Mus musculus 6-phosphofructo-2-kinase/fructose-2,6-bisphosphatase 2 (Pfkfb2)

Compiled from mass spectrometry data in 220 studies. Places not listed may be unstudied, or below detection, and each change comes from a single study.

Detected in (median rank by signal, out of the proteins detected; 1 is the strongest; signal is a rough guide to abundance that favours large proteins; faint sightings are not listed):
cardiomyocytes	#820 of 5500 (3 studies, 530 to 2200)
pancreatic islets	#960 of 5700 (6 studies, 840 to 1800)
MIN6 cells	#1200 of 5600 (2 studies, 690 to 1800)
midbrain	#1300 of 5100 (1 study)
neural retina	#1500 of 6200 (2 studies, 1200 to 1800)
LM3 cells	#1400 of 5800 (1 study)
bone marrow	#1600 of 6200 (1 study)
retina	#1400 of 4500 (11 studies, middle half 1000 to 1400)
right atrium	#1600 of 5500 (2 studies, 1000 to 2100)
gonadal adipose tissue	#1800 of 6400 (1 study)
thalamus	#2100 of 8800 (1 study)
alveolar type 2 cells	#1400 of 3700 (1 study)
left atrium	#1700 of 5300 (2 studies, 960 to 2400)
left ventricle	#1600 of 4900 (4 studies, 810 to 2300)
heart left ventricle	#1700 of 4700 (2 studies, 1600 to 1800)
large intestine	#2200 of 7300 (1 study)
right ventricle	#1800 of 4900 (3 studies, 910 to 2700)
subcutaneous white adipose tissue	#2000 of 6100 (1 study)
heart	#1900 of 4600 (19 studies, middle half 1600 to 2100)
stomach	#2500 of 7700 (3 studies, 1600 to 3900)
spinal cord macrophages	#2600 of 8400 (1 study)
colon	#2600 of 8200 (4 studies, 1700 to 4300)
osteoclasts	#1700 of 3400 (1 study)
hippocampal neurons	#2500 of 7300 (2 studies, 1500 to 3600)
colon epithelial cells	#2500 of 7300 (2 studies, 2300 to 2700)
podocytes	#2600 of 7400 (1 study)
Hepa 1-6 cells	#2600 of 7800 (1 study)
lung	#2400 of 6500 (12 studies, middle half 2000 to 3100)
intestine	#2700 of 7600 (3 studies, 2000 to 4600)
pancreas	#2800 of 7400 (2 studies, 2700 to 2900)
submandibular gland	#2000 of 3600 (1 study)
sciatic nerve	#2700 of 6400 (3 studies, 1200 to 3000)
dorsal root ganglion	#3300 of 8800 (2 studies, 2500 to 4100)
IMG microglial cells	#3200 of 8300 (1 study)
cerebral cortex	#3000 of 6800 (7 studies, 2200 to 4000)
brain	#2900 of 6000 (22 studies, middle half 2400 to 3300)
hippocampus	#2900 of 6300 (14 studies, middle half 2700 to 3500)
liver	#3200 of 7500 (10 studies, middle half 2000 to 4800)
striatum	#2900 of 6100 (6 studies, 1500 to 4500)
mast cells	#3000 of 6600 (1 study)
gastric epithelial cells	#2500 of 4400 (1 study)
cultured hippocampal neurons	#2600 of 4400 (1 study)
pancreatic cancer organoids	#2800 of 5100 (1 study)
microglia	#3300 of 7400 (3 studies, 3000 to 4900)
forebrain	#3400 of 7600 (1 study)
spinal cord	#2400 of 3500 (3 studies, 1500 to 2400)
N9 microglia	#3200 of 6300 (1 study)
small intestine	#3100 of 6000 (2 studies, 2500 to 3700)
prefrontal cortex	#3200 of 6300 (2 studies, 3000 to 3400)
spleen	#3600 of 8100 (4 studies, 2400 to 6100)
hypothalamus	#3200 of 6300 (5 studies, 1200 to 3800)
cerebellum	#3300 of 6600 (5 studies, 2600 to 4500)
testis	#3500 of 7200 (5 studies, 3100 to 4800)
cortical astrocytes	#3300 of 6500 (1 study)
CD8+ T cells	#3500 of 7400 (4 studies, 2400 to 5300)
γδT17 cells	#3200 of 6100 (1 study)
subcutaneous adipose tissue	#3900 of 8700 (1 study)
visceral adipose tissue	#3900 of 8700 (1 study)
proximal colon	#3200 of 5900 (1 study)
distal colon	#3300 of 6000 (1 study)
Paneth cells	#2900 of 4600 (1 study)
nucleus accumbens	#3100 of 5400 (1 study)
intestinal epithelial cells	#3700 of 7300 (1 study)
naive CD4+ T cells	#2700 of 3800 (1 study)
dentate gyrus	#3000 of 4700 (1 study)
Paneth cells (Mus musculus with Salmonella enterica)	#3000 of 4600 (1 study)
calvarial osteoblasts	#3000 of 4800 (1 study)
ileum	#3400 of 6100 (1 study)
ovary	#4000 of 7900 (1 study)
kidney	#3800 of 7300 (6 studies, 3000 to 5300)
brown adipose tissue	#3800 of 7000 (2 studies, 3600 to 3900)
primary neurons	#4400 of 9200 (1 study)
kidney glomerulus	#4400 of 8800 (1 study)
mIMCD3 cells	#3500 of 5500 (1 study)
kidney tubules	#3900 of 6600 (1 study)
cortical neurons (Mus musculus with West Nile virus)	#3400 of 4800 (1 study)
mini-oocytes	#3800 of 6000 (1 study)
blood progenitor cells	#4400 of 8300 (1 study)
lung tumor	#3700 of 5500 (1 study)
B16-F10 cells	#4200 of 7400 (1 study)
BV-2 cells	#4400 of 8100 (1 study)
MH22a cells	#4000 of 6300 (1 study)
glomeruli	#5000 of 9700 (1 study)
cortical neurons	#3900 of 6000 (5 studies, 2800 to 4100)
hepatoma cells	#4700 of 8600 (1 study)
T cells	#4700 of 7400 (1 study)
bone marrow-derived macrophages	#4900 of 8000 (2 studies, 4200 to 5700)
embryonic fibroblasts	#4600 of 6900 (5 studies, 2900 to 6200)
Th2 cells	#4900 of 7100 (1 study)
C2C12 cells	#5000 of 7200 (1 study)

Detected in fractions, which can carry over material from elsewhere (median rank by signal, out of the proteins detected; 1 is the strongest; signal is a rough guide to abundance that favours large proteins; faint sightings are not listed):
retina photoreceptor segments, photoreceptor segments	#640 of 3000 (1 study)
heart left ventricle, soluble fraction	#940 of 5500 (1 study)
retina outer nuclear layer, outer nuclear layer	#950 of 3200 (1 study)
cerebral cortex, synaptoneurosomes	#2200 of 8600 (1 study)

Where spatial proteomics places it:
cytoplasm	liver

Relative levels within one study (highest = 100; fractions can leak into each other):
brain 100, kidney 56, liver 53
skeletal muscle 100, heart 93, stomach 69, bone marrow 67, down to kidney 27
sciatic nerve 100, dorsal root ganglion 38, dorsal spinal cord 31, paw skin 27

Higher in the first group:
brown adipose tissue of adult male C57BL/6J mice | diet-induced obesity (high-fat diet) vs normal chow control | 1.7-fold (n=6)
immortalized bone-marrow-derived macrophages from mice | Pam3CSK4 priming then transfected Kdo2-lipid A vs untreated | quantified only in Primed + Kdo2 (n=3)
inguinal white adipose tissue of adult male C57BL/6J mice | high-fat diet-induced obesity vs chow-fed control | 1.6-fold (n=5)
liver of mice | liver-specific Lonp1 knockout vs wild type | 2-fold (n=3)
cytoplasmic fraction of livers from 3-month-old C57BL/6 mice | hepatocyte-specific Atg7 knockout vs control | 2.8-fold
cytoplasmic fraction of livers from 3-month-old C57BL/6 mice | hepatocyte Atg7 knockout with p62 S351A vs control | 3-fold
distant normal liver tissue of mice with hepatocellular carcinoma | HCC recurrence vs no recurrence | 4.2-fold (n=7)
mouse macrophages in culture | Neisseria OMVs (50 µg/mL, 24 h) vs PBS | 52-fold (n=3)

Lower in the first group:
primary B cells from mouse lymph nodes | activated vs naive | 1.6-fold (n=3)
CD19+ B cells sorted from lymph nodes of adult C57BL/6 mice | LPS and IL-4 (24 h) vs naive | 7.4-fold (n=3)
B cells purified from lymph nodes of adult C57BL/6 mice | anti-CD40 (40 h) vs naive | 2.4-fold (n=3)
B cells purified from lymph nodes of adult C57BL/6 mice | anti-CD40 + IL-4 (40 h) vs naive | 2.5-fold (n=3)
B cells purified from lymph nodes of adult C57BL/6 mice | anti-IgM + anti-CD40 (40 h) vs naive | quantified only in naive (n=3)
B cells purified from lymph nodes of adult C57BL/6 mice | anti-IgM + anti-CD40 + IL-4 (40 h) vs naive | 3.6-fold (n=3)
CD8+ T cells from wild-type mice | CD3/CD28 stimulation for 48 h vs not stimulated, Foxk1 knockout | 3.6-fold (n=4)
EpCAM+ colonic epithelial cells sorted from distal colon of C57BL/6 mice | wild-type C. rodentium-attached cells (6 dpi) vs uninfected | 1.4-fold (n=3)
EpCAM+ colonic epithelial cells sorted from distal colon of C57BL/6 mice | CRM12 C. rodentium-attached cells (6 dpi) vs uninfected | 1.5-fold (n=3)
hearts of mice | AAV wild-type Rbm20 vs PBS, in wild-type mice | 1.4-fold (n=4)
left ventricle of adult mice | high-fat diet, L-NAME and chronic hypoxia vs standard chow diet | 1.6-fold (n=5)
quiescent primary lung fibroblasts from mice, grown to confluence in culture | 32 °C vs 37 °C, both in 350 mOsm/l medium | 1.4-fold (n=2)
pancreas of mice | cerulein-induced acute pancreatitis vs sham | 1.7-fold (n=6)
neural retina of mice | AdipoR1 knockout vs wild type | 1.9-fold (n=6)
right ventricle of mice | Pkp2 conditional knockout vs control | 1.7-fold (n=5)
sorted male germ cells from mouse testis | zygotene vs leptotene spermatocytes | 4.3-fold (n=3)
sorted male germ cells from mouse testis | early diplotene vs late pachytene spermatocytes | quantified only in Late pachytene (n=3)

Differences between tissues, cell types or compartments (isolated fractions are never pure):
extracellular vesicles from mouse 4T1 breast cancer cells | MoVes vs large EVs | 4.7-fold lower (n=3)
Mus musculus | brain capillary fraction vs whole brain lysate | 1.9-fold higher (n=4)
Mus musculus | kidney vs brain | 1.8-fold lower (n=2)
heart tissue of mice | left atrium vs left ventricle | 1.7-fold lower (n=3)
Mus musculus | liver vs brain | 1.9-fold lower (n=2)
Mus musculus | outer nuclear layer vs photoreceptor segments, in control mice | 1.9-fold lower (n=6)

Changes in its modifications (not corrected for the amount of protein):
S469 phosphorylation (P70265): mouse 3T3-L1 adipocytes differentiated in culture | dexamethasone vs untreated, both insulin-stimulated | 1.6-fold lower (n=4)
S469 phosphorylation (P70265): mouse 3T3-L1 adipocytes differentiated in culture | TNF vs untreated, both insulin-stimulated | 2.3-fold lower (n=4)
S469 phosphorylation (P70265): mouse embryonic stem cells grown in SILAC medium | etoposide (0.5 µM, 4 h) vs untreated | 2.1-fold higher (n=2)
S469 phosphorylation (P70265): mouse NMuMG mammary epithelial cells stably expressing the indicated construct | Fgfr2 lacking exon 18 overexpression vs GFP | 1.6-fold lower (n=4)
S469 phosphorylation (P70265): mouse NMuMG mammary epithelial cells stably expressing the indicated construct | Fgfr2 lacking exon 18 fused to Bicc1 vs full-length Fgfr2 fused to Bicc1 | 1.7-fold higher (n=3)
S483 and/or S493 phosphorylation (O60825): Erk1-knockout, Erk2-null mouse embryonic stem cells expressing analogue-sensitive Erk2 Q103A and inducible cRAF-ErT2 | 4OHT induction of cRAF-ErT2 (2 h) vs non-induced, both with DMSO | 2.1-fold higher (n=3)
S483 and/or S493 phosphorylation (O60825): Erk1-knockout, Erk2-null mouse embryonic stem cells expressing analogue-sensitive Erk2 Q103A and inducible cRAF-ErT2 | 1-NM-PP1 vs DMSO pretreatment, both with 4OHT induction | 2.1-fold lower (n=3)
S486 phosphorylation (P70265): 3T3-L1 adipocytes differentiated in culture from fibroblasts | insulin stimulation vs no insulin, both untreated | 5.7-fold higher (n=4)
S486 phosphorylation (P70265): mouse 3T3-L1 adipocytes differentiated in culture | insulin (100 nM, 10 min) vs no insulin, in control cells | 4.7-fold higher (n=6)
S486 phosphorylation (P70265): mouse 3T3-L1 adipocytes differentiated in culture | insulin (100 nM, 10 min) vs no insulin, in dexamethasone-treated cells | 5.5-fold higher (n=4)
S486 phosphorylation (P70265): mouse 3T3-L1 adipocytes differentiated in culture | insulin (100 nM, 10 min) vs no insulin, in MPQ-treated cells | 7.9-fold higher (n=4)
S486 phosphorylation (P70265): mouse 3T3-L1 adipocytes differentiated in culture | TNF vs untreated, both insulin-stimulated | 1.9-fold lower (n=4)
S486 phosphorylation (P70265): mouse Ba/F3 pro-B cells expressing JAK2 | JAK2 V617F vs wild-type JAK2, both untreated | 4.5-fold higher (n=4)
S486 phosphorylation (P70265): hearts of 15-week-old male FVB mice | ErbB2 knock-in with ERRα knockout vs wild type | 3.1-fold higher (n=5)
S486 phosphorylation (P70265): mouse NMuMG mammary epithelial cells stably expressing the indicated construct | Fgfr2 lacking exon 18 fused to Bicc1 vs full-length Fgfr2 fused to Bicc1 | 2.2-fold higher (n=3)
S496 phosphorylation (P70265): mouse Ba/F3 pro-B cells expressing JAK2 | JAK2 V617F vs wild-type JAK2, both untreated | 3.6-fold higher (n=4)
S496 phosphorylation (P70265): mouse embryonic stem cells (E14TG2a) differentiated towards epiblast-like cells | 72 h of epiblast-like cell induction vs untreated | quantified only in 0 min (n=4)
S496 phosphorylation (P70265): mouse NMuMG mammary epithelial cells stably expressing the indicated construct | Fgfr2 lacking exon 18 overexpression vs GFP | 2.6-fold lower (n=4)
S496 phosphorylation (P70265): mouse NMuMG mammary epithelial cells stably expressing the indicated construct | Fgfr2 lacking exon 18 vs full-length Fgfr2 | 1.6-fold lower (n=4)
T461 phosphorylation (P70265): cultured hippocampal neurons from mouse embryos (DIV21) | high KCl (56 mM, 5 min) vs low KCl (5.6 mM, 5 min) | 2.3-fold lower (n=4)
T471 phosphorylation (P70265): mouse 3T3-L1 adipocytes differentiated in culture | insulin (100 nM, 10 min) vs no insulin, in dexamethasone-treated cells | 5.1-fold higher (n=4)